Rab7b Ras-related protein Rab-7b, Mus musculus

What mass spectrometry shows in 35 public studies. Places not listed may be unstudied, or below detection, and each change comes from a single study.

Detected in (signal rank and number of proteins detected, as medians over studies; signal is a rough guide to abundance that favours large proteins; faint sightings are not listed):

- Hepa 1-6 cells; no. 1600 of 7800 (1 study)
- IMG microglial cells; no. 2000 of 7700 (2 studies, 2000 to 2100)
- bone marrow-derived macrophages; no. 1900 of 6200 (7 studies, 1200 to 3800)
- Hoxb8-derived macrophages; no. 1800 of 5100 (2 studies, 1200 to 2400)
- N9 microglia; no. 2300 of 6300 (1 study)
- MutuDC cells; no. 2400 of 6400 (1 study)
- testis; no. 2900 of 9600 (2 studies, 700 to 5100)
- splenic red pulp macrophages; no. 2900 of 6400 (1 study)
- preosteoclasts; no. 2800 of 5600 (1 study)
- NIH-3T3 cells; no. 3200 of 6800 (1 study)
- microglia; no. 3100 of 6200 (2 studies, 980 to 5300)
- cultured microglia; no. 3600 of 7000 (1 study)
- RAW264.7 cells; no. 3100 of 4900 (1 study)
- spinal cord macrophages; no. 4100 of 8400 (1 study)
- gonadal white adipocytes; no. 4200 of 7600 (1 study)
- BV-2 cells; no. 4400 of 8100 (1 study)
- fibroblasts; no. 5300 of 7900 (1 study)
- visceral adipose tissue; no. 5600 of 8700 (1 study)
- hepatoma cells; no. 5700 of 8600 (1 study)

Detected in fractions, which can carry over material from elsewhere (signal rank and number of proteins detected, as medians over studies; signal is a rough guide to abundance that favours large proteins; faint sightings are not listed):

- splenic dendritic cells, plasma membrane; no. 350 of 1400 (1 study)
- bone marrow-derived macrophages, phagosomes; no. 600 of 2100 (1 study)
- bone marrow, membranes; no. 2300 of 8500 (1 study)

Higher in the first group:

- cytoplasmic fraction of bone marrow cells from INR leukemic mice co-cultured with bone marrow endothelial cells; Compound 27 Elovl1 inhibitor (5 days) vs vehicle: 1.7x (n=3)
- membrane fraction of bone marrow cells from INR leukemic mice co-cultured with bone marrow endothelial cells; Compound 27 Elovl1 inhibitor (7 days) vs vehicle: 2.2x (n=3)
- mouse EPP2 pancreatic cancer cells with doxycycline-induced Cas9; 50 nM rapamycin (40 h) vs DMSO in Ctu1 knockout cells: 1.5x (n=5)
- mouse EPP2 pancreatic cancer cells with doxycycline-induced Cas9; 50 nM rapamycin (40 h) vs DMSO in Elp3 knockout cells: 1.6x (n=5)
- medium conditioned for 24 h by gonadal white adipose tissue adipocytes from high-fat-diet-fed mice; medium from Atg7 knockout adipocytes vs medium from wild type adipocytes, both on high-fat diet: 1.6x (n=4)
- mouse Hepa1-6 hepatoma cells; 6-AN/Cys@ZIF-8 (24 h) vs untreated: 2x (n=4)

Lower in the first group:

- immortalized adult-derived mouse microglial (IMG) cells; interleukin-4 (24 h) vs untreated, in wild type cells: 1.6x (n=3)
- immortalized adult-derived mouse microglial (IMG) cells; LPS (24 h) vs untreated, in wild type cells: 2.4x (n=3)
- immortalized adult-derived mouse microglial (IMG) cells; interleukin-4 (24 h) vs untreated, in Kdm5b knockout cells: 1.8x (n=3)
- immortalized adult-derived mouse microglial (IMG) cells; LPS (24 h) vs untreated, in Kdm5b knockout cells: 2.6x (n=3)
- immortalized mouse macrophages with CRISPR MARCKS knockout; LPS (24 h) vs untreated, in MARCKS knockout cells: 2.5x (n=3)
- liver of female Lal-/- (lysosomal acid lipase-deficient) mice; lanifibranor (30 mg/kg, 21 days) vs vehicle: 1.6x (n=4)
- MutuDC dendritic cell line from mouse; CpG vs mock: 1.9x (n=3)
- sciatic nerve of C57BL/6J mice; 14-week-old vs 4-week-old females: quantified only in female 4 wk (n=3)